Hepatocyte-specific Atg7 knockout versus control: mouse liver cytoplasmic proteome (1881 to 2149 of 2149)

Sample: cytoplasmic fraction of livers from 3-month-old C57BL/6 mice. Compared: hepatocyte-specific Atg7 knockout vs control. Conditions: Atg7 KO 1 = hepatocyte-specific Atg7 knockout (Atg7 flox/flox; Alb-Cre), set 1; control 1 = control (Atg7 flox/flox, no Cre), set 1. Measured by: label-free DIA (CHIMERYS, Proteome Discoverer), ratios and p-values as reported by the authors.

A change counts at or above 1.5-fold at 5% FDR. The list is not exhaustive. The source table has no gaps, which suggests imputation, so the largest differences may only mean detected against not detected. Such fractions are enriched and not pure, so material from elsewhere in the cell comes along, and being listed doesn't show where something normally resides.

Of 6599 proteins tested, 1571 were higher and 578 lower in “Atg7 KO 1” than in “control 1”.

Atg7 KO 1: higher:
{"symbol": "B3gat3", "fold_change": "1.9×"}
{"symbol": "Vps33a", "fold_change": "1.9×"}
{"symbol": "Ube2v2", "fold_change": "1.9×"}
{"symbol": "Cyp2d10", "fold_change": "1.9×"}
{"symbol": "Map1s", "fold_change": "1.9×"}
{"symbol": "Acaa1a", "fold_change": "1.9×"}
{"symbol": "Arpc1b", "fold_change": "1.9×"}
{"symbol": "Atp2b4", "fold_change": "1.9×"}
{"symbol": "Rab32", "fold_change": "1.9×"}
{"symbol": "Rpa3", "fold_change": "1.9×"}
{"symbol": "Selenot", "fold_change": "1.9×"}
{"symbol": "Ppp2r2d", "fold_change": "1.9×"}
{"symbol": "Snap29", "fold_change": "1.9×"}
{"symbol": "Ahsa2", "fold_change": "1.9×"}
{"symbol": "Gpn1", "fold_change": "1.9×"}
{"symbol": "Bag3", "fold_change": "1.9×"}
{"symbol": "Tomm34", "fold_change": "1.9×"}
{"symbol": "Scamp1", "fold_change": "1.9×"}
{"symbol": "Gapdh", "fold_change": "1.9×"}
{"symbol": "Cnpy2", "fold_change": "1.9×"}
{"symbol": "Actl6a", "fold_change": "1.9×"}
{"symbol": "Plaa", "fold_change": "1.8×"}
{"symbol": "Retreg2", "fold_change": "1.8×"}
{"symbol": "Nceh1", "fold_change": "1.8×"}
{"symbol": "Urgcp", "fold_change": "1.8×"}
{"symbol": "Gpi", "fold_change": "1.8×"}
{"symbol": "Itm2b", "fold_change": "1.8×"}
{"symbol": "Nudt19", "fold_change": "1.8×"}
{"symbol": "Dolk", "fold_change": "1.8×"}
{"symbol": "Decr2", "fold_change": "1.8×"}
{"symbol": "Mtmr14", "fold_change": "1.8×"}
{"symbol": "Preb", "fold_change": "1.8×"}
{"symbol": "Zc3hav1", "fold_change": "1.8×"}
{"symbol": "Tmed5", "fold_change": "1.8×"}
{"symbol": "Tpm3", "fold_change": "1.8×"}
{"symbol": "P4hb", "fold_change": "1.8×"}
{"symbol": "Tbc1d7", "fold_change": "1.8×"}
{"symbol": "Kif5b", "fold_change": "1.8×"}
{"symbol": "Washc5", "fold_change": "1.8×"}
{"symbol": "Ciao3", "fold_change": "1.8×"}
{"symbol": "Apoa1", "fold_change": "1.8×"}
{"symbol": "Usp5", "fold_change": "1.8×"}
{"symbol": "Creld1", "fold_change": "1.8×"}
{"symbol": "Dhrs7b", "fold_change": "1.8×"}
{"symbol": "Serpind1", "fold_change": "1.8×"}
{"symbol": "Psma2", "fold_change": "1.8×"}
{"symbol": "Tmx2", "fold_change": "1.8×"}
{"symbol": "Gfpt1", "fold_change": "1.8×"}
{"symbol": "Arfgap1", "fold_change": "1.8×"}
{"symbol": "B2m", "fold_change": "1.8×"}
{"symbol": "Kpnb1", "fold_change": "1.8×"}
{"symbol": "Iyd", "fold_change": "1.8×"}
{"symbol": "Ube2g2", "fold_change": "1.8×"}
{"symbol": "Hsd17b7", "fold_change": "1.8×"}
{"symbol": "Focad", "fold_change": "1.8×"}
{"symbol": "Nucb1", "fold_change": "1.8×"}
{"symbol": "Stx5", "fold_change": "1.8×"}
{"symbol": "L3hypdh", "fold_change": "1.8×"}
{"symbol": "Psma7", "fold_change": "1.8×"}
{"symbol": "Coro1c", "fold_change": "1.8×"}
{"symbol": "Ppib", "fold_change": "1.8×"}
{"symbol": "Vps16", "fold_change": "1.8×"}
{"symbol": "Lamtor1", "fold_change": "1.8×"}
{"symbol": "Nudcd3", "fold_change": "1.8×"}
{"symbol": "H2-Q10", "fold_change": "1.8×"}
{"symbol": "Rheb", "fold_change": "1.8×"}
{"symbol": "Psmb2", "fold_change": "1.8×"}
{"symbol": "Nsf", "fold_change": "1.8×"}
{"symbol": "Nudcd2", "fold_change": "1.8×"}
{"symbol": "Dtymk", "fold_change": "1.8×"}
{"symbol": "Lrba", "fold_change": "1.8×"}
{"symbol": "Atp7b", "fold_change": "1.8×"}
{"symbol": "Actb", "fold_change": "1.8×"}
{"symbol": "Nudcd1", "fold_change": "1.8×"}
{"symbol": "Prdx5", "fold_change": "1.8×"}
{"symbol": "Strip1", "fold_change": "1.8×"}
{"symbol": "Babam1", "fold_change": "1.8×"}
{"symbol": "Map2k4", "fold_change": "1.8×"}
{"symbol": "Psmb3", "fold_change": "1.8×"}
{"symbol": "Tjp2", "fold_change": "1.8×"}
{"symbol": "Pfn1", "fold_change": "1.8×"}
{"symbol": "Apoa4", "fold_change": "1.8×"}
{"symbol": "Ube2f", "fold_change": "1.8×"}
{"symbol": "Apoe", "fold_change": "1.8×"}
{"symbol": "Ruvbl2", "fold_change": "1.8×"}
{"symbol": "Dctn2", "fold_change": "1.8×"}
{"symbol": "Psma3", "fold_change": "1.8×"}
{"symbol": "Dync1li1", "fold_change": "1.7×"}
{"symbol": "Ranbp1", "fold_change": "1.7×"}
{"symbol": "Tvp23b", "fold_change": "1.7×"}
{"symbol": "Ppme1", "fold_change": "1.7×"}
{"symbol": "Ubfd1", "fold_change": "1.7×"}
{"symbol": "Gdpgp1", "fold_change": "1.7×"}
{"symbol": "Hint3", "fold_change": "1.7×"}
{"symbol": "Actr1a", "fold_change": "1.7×"}
{"symbol": "Ppm1f", "fold_change": "1.7×"}
{"symbol": "Bnip1", "fold_change": "1.7×"}
{"symbol": "Osbp", "fold_change": "1.7×"}
{"symbol": "Dctn4", "fold_change": "1.7×"}
{"symbol": "Ecpas", "fold_change": "1.7×"}
{"symbol": "Ambp", "fold_change": "1.7×"}
{"symbol": "Psma5", "fold_change": "1.7×"}
{"symbol": "Arl2", "fold_change": "1.7×"}
{"symbol": "Nap1l4", "fold_change": "1.7×"}
{"symbol": "Arpc5", "fold_change": "1.7×"}
{"symbol": "Txndc17", "fold_change": "1.7×"}
{"symbol": "Naa25", "fold_change": "1.7×"}
{"symbol": "Gpr89", "fold_change": "1.7×"}
{"symbol": "Dennd4c", "fold_change": "1.7×"}
{"symbol": "Rpa1", "fold_change": "1.7×"}
{"symbol": "Cpne3", "fold_change": "1.7×"}
{"symbol": "Ciao1", "fold_change": "1.7×"}
{"symbol": "Irgm1", "fold_change": "1.7×"}
{"symbol": "Stard7", "fold_change": "1.7×"}
{"symbol": "Casp7", "fold_change": "1.7×"}
{"symbol": "Faf1", "fold_change": "1.7×"}
{"symbol": "Cdc42", "fold_change": "1.7×"}
{"symbol": "Nif3l1", "fold_change": "1.7×"}
{"symbol": "Smyd5", "fold_change": "1.7×"}
{"symbol": "Sh3bgrl", "fold_change": "1.7×"}
{"symbol": "Nudc", "fold_change": "1.7×"}
{"symbol": "Trappc2l", "fold_change": "1.7×"}
{"symbol": "Stim1", "fold_change": "1.7×"}
{"symbol": "Scfd2", "fold_change": "1.7×"}
{"symbol": "Man2a1", "fold_change": "1.7×"}
{"symbol": "Gpld1", "fold_change": "1.7×"}
{"symbol": "Strn", "fold_change": "1.7×"}
{"symbol": "Grn", "fold_change": "1.7×"}
{"symbol": "Mob4", "fold_change": "1.7×"}
{"symbol": "Spr", "fold_change": "1.7×"}
{"symbol": "Coq8b", "fold_change": "1.7×"}
{"symbol": "Dpp7", "fold_change": "1.7×"}
{"symbol": "Atp13a1", "fold_change": "1.7×"}
{"symbol": "Daglb", "fold_change": "1.7×"}
{"symbol": "Sec22b", "fold_change": "1.7×"}
{"symbol": "Pi4k2a", "fold_change": "1.7×"}
{"symbol": "Pdia4", "fold_change": "1.7×"}
{"symbol": "Aga", "fold_change": "1.7×"}
{"symbol": "Usp14", "fold_change": "1.7×"}
{"symbol": "Tkt", "fold_change": "1.7×"}
{"symbol": "Tmed4", "fold_change": "1.7×"}
{"symbol": "Cttn", "fold_change": "1.7×"}
{"symbol": "Psmb1", "fold_change": "1.7×"}
{"symbol": "Fkbp2", "fold_change": "1.7×"}
{"symbol": "Ostf1", "fold_change": "1.7×"}
{"symbol": "Psma4", "fold_change": "1.7×"}
{"symbol": "Fetub", "fold_change": "1.7×"}
{"symbol": "Tpk1", "fold_change": "1.7×"}
{"symbol": "Rer1", "fold_change": "1.7×"}
{"symbol": "Tmem9b", "fold_change": "1.7×"}
{"symbol": "Ubxn1", "fold_change": "1.7×"}
{"symbol": "Smad2", "fold_change": "1.7×"}
{"symbol": "Myo1c", "fold_change": "1.7×"}
{"symbol": "Vwa5a", "fold_change": "1.7×"}
{"symbol": "Glrx3", "fold_change": "1.7×"}
{"symbol": "Dnaja2", "fold_change": "1.7×"}
{"symbol": "Faf2", "fold_change": "1.7×"}
{"symbol": "Trappc4", "fold_change": "1.7×"}
{"symbol": "Mat2b", "fold_change": "1.7×"}
{"symbol": "Rptor", "fold_change": "1.7×"}
{"symbol": "Arhgap17", "fold_change": "1.7×"}
{"symbol": "Psmd7", "fold_change": "1.7×"}
{"symbol": "Wars1", "fold_change": "1.7×"}
{"symbol": "Fbxo22", "fold_change": "1.6×"}
{"symbol": "Acbd3", "fold_change": "1.6×"}
{"symbol": "Taldo1", "fold_change": "1.6×"}
{"symbol": "Coa7", "fold_change": "1.6×"}
{"symbol": "Ubxn6", "fold_change": "1.6×"}
{"symbol": "Q9CYI0", "fold_change": "1.6×"}
{"symbol": "Tmem205", "fold_change": "1.6×"}
{"symbol": "Irf2bpl", "fold_change": "1.6×"}
{"symbol": "Psmd12", "fold_change": "1.6×"}
{"symbol": "Pdia3", "fold_change": "1.6×"}
{"symbol": "Stam", "fold_change": "1.6×"}
{"symbol": "Mif", "fold_change": "1.6×"}
{"symbol": "Vapa", "fold_change": "1.6×"}
{"symbol": "Rnh1", "fold_change": "1.6×"}
{"symbol": "Tbc1d22a", "fold_change": "1.6×"}
{"symbol": "Tom1", "fold_change": "1.6×"}
{"symbol": "Tuba1a", "fold_change": "1.6×"}
{"symbol": "Ctsl", "fold_change": "1.6×"}
{"symbol": "Pggt1b", "fold_change": "1.6×"}
{"symbol": "Itih1", "fold_change": "1.6×"}
{"symbol": "Hint1", "fold_change": "1.6×"}
{"symbol": "Psma6", "fold_change": "1.6×"}
{"symbol": "Mri1", "fold_change": "1.6×"}
{"symbol": "Skp1", "fold_change": "1.6×"}
{"symbol": "Coq7", "fold_change": "1.6×"}
{"symbol": "Usp15", "fold_change": "1.6×"}
{"symbol": "Tmem33", "fold_change": "1.6×"}
{"symbol": "Rela", "fold_change": "1.6×"}
{"symbol": "Aldoa", "fold_change": "1.6×"}
{"symbol": "Pde12", "fold_change": "1.6×"}
{"symbol": "Ccdc93", "fold_change": "1.6×"}
{"symbol": "Pald1", "fold_change": "1.6×"}
{"symbol": "Mapk1", "fold_change": "1.6×"}
{"symbol": "Gsdmd", "fold_change": "1.6×"}
{"symbol": "Pgam1", "fold_change": "1.6×"}
{"symbol": "Dcaf8", "fold_change": "1.6×"}
{"symbol": "QNG1", "fold_change": "1.6×"}
{"symbol": "Nans", "fold_change": "1.6×"}
{"symbol": "Usp4", "fold_change": "1.6×"}
{"symbol": "Prrc2c", "fold_change": "1.6×"}
{"symbol": "Oplah", "fold_change": "1.6×"}
{"symbol": "Psmd11", "fold_change": "1.6×"}
{"symbol": "Aldh1a1", "fold_change": "1.6×"}
{"symbol": "Ppia", "fold_change": "1.6×"}
{"symbol": "Txndc5", "fold_change": "1.6×"}
{"symbol": "Pdia6", "fold_change": "1.6×"}
{"symbol": "Jmjd8", "fold_change": "1.6×"}
{"symbol": "Parp9", "fold_change": "1.6×"}
{"symbol": "Ndrg3", "fold_change": "1.6×"}
{"symbol": "Necap1", "fold_change": "1.6×"}
{"symbol": "Ddc", "fold_change": "1.6×"}
{"symbol": "Apoc1", "fold_change": "1.6×"}
{"symbol": "Lmf1", "fold_change": "1.6×"}
{"symbol": "Dennd10", "fold_change": "1.6×"}
{"symbol": "Huwe1", "fold_change": "1.6×"}
{"symbol": "Trappc1", "fold_change": "1.6×"}
{"symbol": "Sirt2", "fold_change": "1.6×"}
{"symbol": "Vars1", "fold_change": "1.6×"}
{"symbol": "Hm13", "fold_change": "1.6×"}
{"symbol": "Pgm1", "fold_change": "1.6×"}
{"symbol": "Hs1bp3", "fold_change": "1.6×"}
{"symbol": "Rab11b", "fold_change": "1.6×"}
{"symbol": "Ywhae", "fold_change": "1.6×"}
{"symbol": "Vps25", "fold_change": "1.6×"}
{"symbol": "Coq5", "fold_change": "1.6×"}
{"symbol": "Rabggta", "fold_change": "1.6×"}
{"symbol": "Inhca", "fold_change": "1.6×"}
{"symbol": "Ywhab", "fold_change": "1.6×"}
{"symbol": "Ppp1r7", "fold_change": "1.6×"}
{"symbol": "Ppid", "fold_change": "1.6×"}
{"symbol": "Eif2b4", "fold_change": "1.6×"}
{"symbol": "Prkaa2", "fold_change": "1.6×"}
{"symbol": "Rab5c", "fold_change": "1.6×"}
{"symbol": "Ywhaq", "fold_change": "1.6×"}
{"symbol": "Arpc4", "fold_change": "1.6×"}
{"symbol": "Ralb", "fold_change": "1.5×"}
{"symbol": "Gps1", "fold_change": "1.5×"}
{"symbol": "Tut7", "fold_change": "1.5×"}
{"symbol": "Atp6v0a1", "fold_change": "1.5×"}
{"symbol": "Otub1", "fold_change": "1.5×"}
{"symbol": "Psma1", "fold_change": "1.5×"}
{"symbol": "Atg4b", "fold_change": "1.5×"}
{"symbol": "Ttr", "fold_change": "1.5×"}
{"symbol": "Tkfc", "fold_change": "1.5×"}
{"symbol": "Kpna3", "fold_change": "1.5×"}
{"symbol": "Rab5a", "fold_change": "1.5×"}
{"symbol": "Cops3", "fold_change": "1.5×"}
{"symbol": "Nme1", "fold_change": "1.5×"}
{"symbol": "Adrm1", "fold_change": "1.5×"}
{"symbol": "Oxr1", "fold_change": "1.5×"}
{"symbol": "Prrc1", "fold_change": "1.5×"}
{"symbol": "Dhx29", "fold_change": "1.5×"}
{"symbol": "Cfl2", "fold_change": "1.5×"}
{"symbol": "Csk", "fold_change": "1.5×"}
{"symbol": "Igbp1", "fold_change": "1.5×"}
{"symbol": "Cmpk1", "fold_change": "1.5×"}
{"symbol": "Sdsl", "fold_change": "1.5×"}
{"symbol": "Psmd13", "fold_change": "1.5×"}
{"symbol": "Skic8", "fold_change": "1.5×"}
{"symbol": "Hsd17b4", "fold_change": "1.5×"}
{"symbol": "Napa", "fold_change": "1.5×"}
{"symbol": "Kpna4", "fold_change": "1.5×"}
{"symbol": "Chchd4", "fold_change": "1.5×"}
{"symbol": "Dstn", "fold_change": "1.5×"}
{"symbol": "Nisch", "fold_change": "1.5×"}
{"symbol": "Park7", "fold_change": "1.5×"}